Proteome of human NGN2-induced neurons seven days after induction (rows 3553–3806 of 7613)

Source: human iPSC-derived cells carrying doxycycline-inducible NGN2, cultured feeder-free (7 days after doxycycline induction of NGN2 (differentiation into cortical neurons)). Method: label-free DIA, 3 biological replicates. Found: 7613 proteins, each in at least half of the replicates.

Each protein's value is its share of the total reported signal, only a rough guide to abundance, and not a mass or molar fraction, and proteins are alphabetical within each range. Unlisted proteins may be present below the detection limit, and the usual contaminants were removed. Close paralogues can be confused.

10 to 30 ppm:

| gene | protein id | protein |
| --- | --- | --- |
| ABCC1 | P33527 | Multidrug resistance-associated protein 1 |
| ACBD5 | Q5T8D3 | Acyl-CoA-binding domain-containing protein 5 |
| ADA | P00813 | Adenosine deaminase |
| AFF4 | Q9UHB7 | AF4/FMR2 family member 4 |
| AGO2 | Q9UKV8 | Protein argonaute-2 |
| AGPAT5 | Q9NUQ2 | 1-acyl-sn-glycerol-3-phosphate acyltransferase epsilon |
| ALG11 | Q2TAA5 | GDP-Man:Man(3)GlcNAc(2)-PP-Dol alpha-1,2-mannosyltransferase |
| ALG2 | Q9H553 | Alpha-1,3/1,6-mannosyltransferase ALG2 |
| ALG8 | Q9BVK2 | Dolichyl pyrophosphate Glc1Man9GlcNAc2 alpha-1,3-glucosyltransferase |
| ANAPC1 | Q9H1A4 | Anaphase-promoting complex subunit 1 |
| ANKLE2 | Q86XL3 | Ankyrin repeat and LEM domain-containing protein 2 |
| ANKRD13A | Q8IZ07 | Ankyrin repeat domain-containing protein 13A |
| ANKS1A | Q92625 | Ankyrin repeat and SAM domain-containing protein 1A |
| ANXA11 | P50995 | Annexin A11 |
| ARHGEF12 | Q9NZN5 | Rho guanine nucleotide exchange factor 12 |
| ARHGEF40 | Q8TER5 | Rho guanine nucleotide exchange factor 40 |
| ARIH1 | Q9Y4X5 | E3 ubiquitin-protein ligase ARIH1 |
| ARIH2 | O95376 | E3 ubiquitin-protein ligase ARIH2 |
| ARMC10 | Q8N2F6 | Armadillo repeat-containing protein 10 |
| ARMCX2 | Q7L311 | Armadillo repeat-containing X-linked protein 2 |
| AS3MT | Q9HBK9 | Arsenite methyltransferase |
| ATCAY | Q86WG3 | Caytaxin |
| ATE1 | O95260 | Arginyl-tRNA--protein transferase 1 |
| ATG2B | Q96BY7 | Autophagy-related protein 2 homolog B |
| ATL3 | Q6DD88 | Atlastin-3 |
| AVL9 | Q8NBF6 | Late secretory pathway protein AVL9 homolog |
| BLOC1S2 | Q6QNY1 | Biogenesis of lysosome-related organelles complex 1 subunit 2 |
| BORCS6 | Q96GS4 | BLOC-1-related complex subunit 6 |
| BORCS7 | Q96B45 | BLOC-1-related complex subunit 7 |
| BTN2A1 | Q7KYR7 | Butyrophilin subfamily 2 member A1 |
| C1orf122 | Q6ZSJ8 | Uncharacterized protein C1orf122 |
| CAMK4 | Q16566 | Calcium/calmodulin-dependent protein kinase type IV |
| CAND2 | O75155 | Cullin-associated NEDD8-dissociated protein 2 |
| CCDC93 | Q567U6 | Coiled-coil domain-containing protein 93 |
| CD58 | P19256 | Lymphocyte function-associated antigen 3 |
| CDK14 | O94921 | Cyclin-dependent kinase 14 |
| CDKAL1 | Q5VV42 | Threonylcarbamoyladenosine tRNA methylthiotransferase |
| CEMIP2 | Q9UHN6 | Cell surface hyaluronidase CEMIP2 |
| CEP41 | Q9BYV8 | Centrosomal protein of 41 kDa |
| CFAP298 | P57076 | Cilia- and flagella-associated protein 298 |
| CHCHD4 | Q8N4Q1 | Mitochondrial intermembrane space import and assembly protein 40 |
| CHGB | P05060 | Secretogranin-1 |
| CHID1 | Q9BWS9 | Chitinase domain-containing protein 1 |
| CHUK | O15111 | Inhibitor of nuclear factor kappa-B kinase subunit alpha |
| CLCN3 | P51790 | H(+)/Cl(-) exchange transporter 3 |
| CMC2 | Q9NRP2 | COX assembly mitochondrial protein 2 homolog |
| COG5 | Q9UP83 | Conserved oligomeric Golgi complex subunit 5 |
| COMMD4 | Q9H0A8 | COMM domain-containing protein 4 |
| COQ8B | Q96D53 | Atypical kinase COQ8B, mitochondrial |
| CORO1A | P31146 | Coronin-1A |
| CORO2A | Q92828 | Coronin-2A |
| CSNK1D | P48730 | Casein kinase I isoform delta |
| CTCF | P49711 | Transcriptional repressor CTCF |
| DCTD | P32321 | Deoxycytidylate deaminase |
| DDX47 | Q9H0S4 | Probable ATP-dependent RNA helicase DDX47 |
| DENND10 | Q8TCE6 | DENN domain-containing protein 10 |
| DHRS7B | Q6IAN0 | Dehydrogenase/reductase SDR family member 7B |
| DHX38 | Q92620 | Pre-mRNA-splicing factor ATP-dependent RNA helicase PRP16 |
| DIMT1 | Q9UNQ2 | Dimethyladenosine transferase |
| DNAAF10 | Q96MX6 | Dynein axonemal assembly factor 10 |
| DPF3 | Q92784 | Zinc finger protein DPF3 |
| DR1 | Q01658 | Protein Dr1 |
| EHMT2 | Q96KQ7 | Histone-lysine N-methyltransferase EHMT2 |
| EI24 | O14681 | Etoposide-induced protein 2.4 homolog |
| EML1 | O00423 | Echinoderm microtubule-associated protein-like 1 |
| ENDOG | Q14249 | Endonuclease G, mitochondrial |
| EPS15 | P42566 | Epidermal growth factor receptor substrate 15 |
| ERCC2 | P18074 | General transcription and DNA repair factor IIH helicase subunit XPD |
| ERLEC1 | Q96DZ1 | Endoplasmic reticulum lectin 1 |
| EXTL2 | Q9UBQ6 | Exostosin-like 2 |
| FAM234A | Q9H0X4 | Protein FAM234A |
| FAM98A | Q8NCA5 | Protein FAM98A |
| FASTKD2 | Q9NYY8 | FAST kinase domain-containing protein 2, mitochondrial |
| FASTKD5 | Q7L8L6 | FAST kinase domain-containing protein 5, mitochondrial |
| FBXL15 | Q9H469 | F-box/LRR-repeat protein 15 |
| FBXO7 | Q9Y3I1 | F-box only protein 7 |
| FDXR | P22570 | NADPH:adrenodoxin oxidoreductase, mitochondrial |
| FHIP2A | Q5W0V3 | FHF complex subunit HOOK interacting protein 2A |
| FHL1 | Q13642 | Four and a half LIM domains protein 1 |
| FKRP | Q9H9S5 | Ribitol 5-phosphate transferase FKRP |
| FN3KRP | Q9HA64 | Ketosamine-3-kinase |
| FNBP1 | Q96RU3 | Formin-binding protein 1 |
| FOXK1 | P85037 | Forkhead box protein K1 |
| FRG1 | Q14331 | Protein FRG1 |
| FRYL | O94915 | Protein furry homolog-like |
| FUCA1 | P04066 | Tissue alpha-L-fucosidase |
| FUT11 | Q495W5 | GDP-fucose protein O-fucosyltransferase 4 |
| FXYD6 | Q9H0Q3 | FXYD domain-containing ion transport regulator 6 |
| GALE | Q14376 | UDP-glucose 4-epimerase |
| GATC | O43716 | Glutamyl-tRNA(Gln) amidotransferase subunit C, mitochondrial |
| GLCCI1 | Q86VQ1 | Glucocorticoid-induced transcript 1 protein |
| GMPR2 | Q9P2T1 | GMP reductase 2 |
| GNPAT | O15228 | Dihydroxyacetone phosphate acyltransferase |
| GOLPH3 | Q9H4A6 | Golgi phosphoprotein 3 |
| HAT1 | O14929 | Histone acetyltransferase type B catalytic subunit |
| HAX1 | O00165 | HCLS1-associated protein X-1 |
| HDHD3 | Q9BSH5 | Haloacid dehalogenase-like hydrolase domain-containing protein 3 |
| HECW2 | Q9P2P5 | E3 ubiquitin-protein ligase HECW2 |
| HEXIM1 | O94992 | Protein HEXIM1 |
| HMGCR | P04035 | 3-hydroxy-3-methylglutaryl-coenzyme A reductase |
| HOMER1 | Q86YM7 | Homer protein homolog 1 |
| HYPK | Q9NX55 | Huntingtin-interacting protein K |
| INTS5 | Q6P9B9 | Integrator complex subunit 5 |
| IRF2BP1 | Q8IU81 | Interferon regulatory factor 2-binding protein 1 |
| IRF3 | Q14653 | Interferon regulatory factor 3 |
| L2HGDH | Q9H9P8 | L-2-hydroxyglutarate dehydrogenase, mitochondrial |
| LACTB | P83111 | Serine beta-lactamase-like protein LACTB, mitochondrial |
| LGMN | Q99538 | Legumain |
| LMF2 | Q9BU23 | Lipase maturation factor 2 |
| LPCAT3 | Q6P1A2 | Lysophospholipid acyltransferase 5 |
| LSG1 | Q9H089 | Large subunit GTPase 1 homolog |
| LTN1 | O94822 | E3 ubiquitin-protein ligase listerin |
| MAD2L1 | Q13257 | Mitotic spindle assembly checkpoint protein MAD2A |
| MAP4K3 | Q8IVH8 | Mitogen-activated protein kinase kinase kinase kinase 3 |
| MAPK14 | Q16539 | Mitogen-activated protein kinase 14 |
| MB21D2 | Q8IYB1 | Nucleotidyltransferase MB21D2 |
| MCM3AP | O60318 | Germinal-center associated nuclear protein |
| MEMO1 | Q9Y316 | Protein MEMO1 |
| METTL16 | Q86W50 | RNA N(6)-adenosine-methyltransferase METTL16 |
| MFAP1 | P55081 | Microfibrillar-associated protein 1 |
| MORC2 | Q9Y6X9 | ATPase MORC2 |
| MRPL20 | Q9BYC9 | Large ribosomal subunit protein bL20m |
| MRPL35 | Q9NZE8 | Large ribosomal subunit protein bL35m |
| MRPL48 | Q96GC5 | Large ribosomal subunit protein mL48 |
| MSRA | Q9UJ68 | Mitochondrial peptide methionine sulfoxide reductase |
| MT-ND4 | P03905 | NADH-ubiquinone oxidoreductase chain 4 |
| MTFP1 | Q9UDX5 | Mitochondrial fission process protein 1 |
| MTIF2 | P46199 | Translation initiation factor IF-2, mitochondrial |
| MYO5C | Q9NQX4 | Unconventional myosin-Vc |
| NAAA | Q02083 | N-acylethanolamine-hydrolyzing acid amidase |
| NAXE | Q8NCW5 | NAD(P)H-hydrate epimerase |
| NCBP3 | Q53F19 | Nuclear cap-binding protein subunit 3 |
| NCOA2 | Q15596 | Nuclear receptor coactivator 2 |
| NELFB | Q8WX92 | Negative elongation factor B |
| NENF | Q9UMX5 | Neudesin |
| NNAT | Q16517 | Neuronatin |
| NOL7 | Q9UMY1 | U3 small nucleolar RNA-associated protein NOL7 |
| NOP14 | P78316 | Nucleolar protein 14 |
| NOSIP | Q9Y314 | Nitric oxide synthase-interacting protein |
| NSD3 | Q9BZ95 | Histone-lysine N-methyltransferase NSD3 |
| NT5DC3 | Q86UY8 | 5'-nucleotidase domain-containing protein 3 |
| NUFIP2 | Q7Z417 | FMR1-interacting protein NUFIP2 |
| NUMB | P49757 | Protein numb homolog |
| NUP43 | Q8NFH3 | Nucleoporin Nup43 |
| ORC4 | O43929 | Origin recognition complex subunit 4 |
| OSBP2 | Q969R2 | Oxysterol-binding protein 2 |
| OSGEPL1 | Q9H4B0 | tRNA N6-adenosine threonylcarbamoyltransferase, mitochondrial |
| PALLD | Q8WX93 | Palladin |
| PAXBP1 | Q9Y5B6 | PAX3- and PAX7-binding protein 1 |
| PBLD | P30039 | Phenazine biosynthesis-like domain-containing protein |
| PCDH1 | Q08174 | Protocadherin-1 |
| PCID2 | Q5JVF3 | PCI domain-containing protein 2 |
| PCOLCE2 | Q9UKZ9 | Procollagen C-endopeptidase enhancer 2 |
| PDZD11 | Q5EBL8 | PDZ domain-containing protein 11 |
| PHC2 | Q8IXK0 | Polyhomeotic-like protein 2 |
| PLOD3 | O60568 | Multifunctional procollagen lysine hydroxylase and glycosyltransferase LH3 |
| PLXNA2 | O75051 | Plexin-A2 |
| POLG2 | Q9UHN1 | DNA polymerase subunit gamma-2 |
| POLR1D | P0DPB6 | DNA-directed RNA polymerases I and III subunit RPAC2 |
| POLR2D | O15514 | DNA-directed RNA polymerase II subunit RPB4 |
| POLR2I | P36954 | DNA-directed RNA polymerase II subunit RPB9 |
| POLR3A | O14802 | DNA-directed RNA polymerase III subunit RPC1 |
| PPP2R5B | Q15173 | Serine/threonine-protein phosphatase 2A 56 kDa regulatory subunit beta isoform |
| PRUNE1 | Q86TP1 | Exopolyphosphatase PRUNE1 |
| PTPN13 | Q12923 | Tyrosine-protein phosphatase non-receptor type 13 |
| PURA | Q00577 | Transcriptional activator protein Pur-alpha |
| QSOX2 | Q6ZRP7 | Sulfhydryl oxidase 2 |
| RAB34 | Q9BZG1 | Ras-related protein Rab-34 |
| RAI1 | Q7Z5J4 | Retinoic acid-induced protein 1 |
| RANBP9 | Q96S59 | Ran-binding protein 9 |
| RAP2B | P61225 | Ras-related protein Rap-2b |
| RAPGEF1 | Q13905 | Rap guanine nucleotide exchange factor 1 |
| RAVER1 | Q8IY67 | Ribonucleoprotein PTB-binding 1 |
| RBM28 | Q9NW13 | RNA-binding protein 28 |
| RBM42 | Q9BTD8 | RNA-binding protein 42 |
| RBMX2 | Q9Y388 | RNA-binding motif protein, X-linked 2 |
| RBX1 | P62877 | E3 ubiquitin-protein ligase RBX1 |
| REEP3 | Q6NUK4 | Receptor expression-enhancing protein 3 |
| REEP4 | Q9H6H4 | Receptor expression-enhancing protein 4 |
| RELA | Q04206 | Transcription factor p65 |
| RNF220 | Q5VTB9 | E3 ubiquitin-protein ligase RNF220 |
| RPL39/RPL39P5 | P62891 | Large ribosomal subunit protein eL39 |
| RPL7L1 | Q6DKI1 | Ribosomal protein uL30-like |
| RPP30 | P78346 | Ribonuclease P protein subunit p30 |
| RPP38 | P78345 | Ribonuclease P protein subunit p38 |
| RPS6KB1 | P23443 | Ribosomal protein S6 kinase beta-1 |
| RRM2B | Q7LG56 | Ribonucleoside-diphosphate reductase subunit M2 B |
| RTF1 | Q92541 | RNA polymerase-associated protein RTF1 homolog |
| RTN4IP1 | Q8WWV3 | NAD(P)H oxidoreductase RTN4IP1, mitochondrial |
| RUSC1 | Q9BVN2 | AP-4 complex accessory subunit RUSC1 |
| SAP130 | Q9H0E3 | Histone deacetylase complex subunit SAP130 |
| SCFD2 | Q8WU76 | Sec1 family domain-containing protein 2 |
| SDCBP | O00560 | Syntenin-1 |
| SDF2 | Q99470 | Stromal cell-derived factor 2 |
| SDR39U1 | Q9NRG7 | Epimerase family protein SDR39U1 |
| SELENOO | Q9BVL4 | Protein adenylyltransferase SelO, mitochondrial |
| SEMA4C | Q9C0C4 | Semaphorin-4C |
| SERPINI1 | Q99574 | Neuroserpin |
| SF1 | Q15637 | Splicing factor 1 |
| SHPK | Q9UHJ6 | Sedoheptulokinase |
| SLC16A2 | P36021 | Monocarboxylate transporter 8 |
| SLC44A1 | Q8WWI5 | Choline transporter-like protein 1 |
| SMARCD2 | Q92925 | SWI/SNF-related matrix-associated actin-dependent regulator of chromatin subfamily D member 2 |
| SMDT1 | Q9H4I9 | Essential MCU regulator, mitochondrial |
| SMYD5 | Q6GMV2 | Protein-lysine N-trimethyltransferase SMYD5 |
| SNCA | P37840 | Alpha-synuclein |
| SNF8 | Q96H20 | Vacuolar-sorting protein SNF8 |
| SNX18 | Q96RF0 | Sorting nexin-18 |
| ST7 | Q9NRC1 | Suppressor of tumorigenicity 7 protein |
| STK32C | Q86UX6 | Serine/threonine-protein kinase 32C |
| SUDS3 | Q9H7L9 | Sin3 histone deacetylase corepressor complex component SDS3 |
| SULT4A1 | Q9BR01 | Sulfotransferase 4A1 |
| SUPT4H1 | P63272 | Transcription elongation factor SPT4 |
| SURF6 | O75683 | Surfeit locus protein 6 |
| SYF2 | O95926 | Pre-mRNA-splicing factor SYF2 |
| SYNE1 | Q8NF91 | Nesprin-1 |
| TAF9 | Q16594 | Transcription initiation factor TFIID subunit 9 |
| TARS2 | Q9BW92 | Threonine--tRNA ligase, mitochondrial |
| TBC1D9B | Q66K14 | TBC1 domain family member 9B |
| TBCK | Q8TEA7 | TBC domain-containing protein kinase-like protein |
| TENM3 | Q9P273 | Teneurin-3 |
| THUMPD3 | Q9BV44 | tRNA (guanine(6)-N(2))-methyltransferase THUMP3 |
| TMA16 | Q96EY4 | Translation machinery-associated protein 16 |
| TMEM223 | A0PJW6 | Transmembrane protein 223 |
| TMLHE | Q9NVH6 | Trimethyllysine dioxygenase, mitochondrial |
| TMX4 | Q9H1E5 | Thioredoxin-related transmembrane protein 4 |
| TOM1L2 | Q6ZVM7 | TOM1-like protein 2 |
| TOPBP1 | Q92547 | DNA topoisomerase 2-binding protein 1 |
| TOR1AIP2 | Q8NFQ8 | Torsin-1A-interacting protein 2 |
| TOR1B | O14657 | Torsin-1B |
| TPPP3 | Q9BW30 | Tubulin polymerization-promoting protein family member 3 |
| TPRG1L | Q5T0D9 | Tumor protein p63-regulated gene 1-like protein |
| TRAPPC8 | Q9Y2L5 | Trafficking protein particle complex subunit 8 |
| TRMT1L | Q7Z2T5 | tRNA (guanine(27)-N(2))-dimethyltransferase |
| TRMT6 | Q9UJA5 | tRNA (adenine(58)-N(1))-methyltransferase non-catalytic subunit TRM6 |
| TSC2 | P49815 | Tuberin |
| TXLNG | Q9NUQ3 | Gamma-taxilin |
| UAP1L1 | Q3KQV9 | UDP-N-acetylhexosamine pyrophosphorylase-like protein 1 |
| UBE2A | P49459 | Ubiquitin-conjugating enzyme E2 A |
| UBE2E3 | Q969T4 | Ubiquitin-conjugating enzyme E2 E3 |
| UBE2G2 | P60604 | Ubiquitin-conjugating enzyme E2 G2 |
| UBE2Q1 | Q7Z7E8 | Ubiquitin-conjugating enzyme E2 Q1 |
| UCKL1 | Q9NWZ5 | Uridine-cytidine kinase-like 1 |
| VSNL1 | P62760 | Visinin-like protein 1 |
| WAPL | Q7Z5K2 | Wings apart-like protein homolog |
| XRN1 | Q8IZH2 | 5'-3' exoribonuclease 1 |
| YIF1B | Q5BJH7 | Protein YIF1B |
| YTHDC1 | Q96MU7 | YTH domain-containing protein 1 |
| ZC3H7A | Q8IWR0 | Zinc finger CCCH domain-containing protein 7A |
| ZDHHC17 | Q8IUH5 | Palmitoyltransferase ZDHHC17 |
| ZMYM3 | Q14202 | Zinc finger MYM-type protein 3 |
| ZNF512B | Q96KM6 | Zinc finger protein 512B |
| ZNF532 | Q9HCE3 | Zinc finger protein 532 |
| ZNF768 | Q9H5H4 | Zinc finger protein 768 |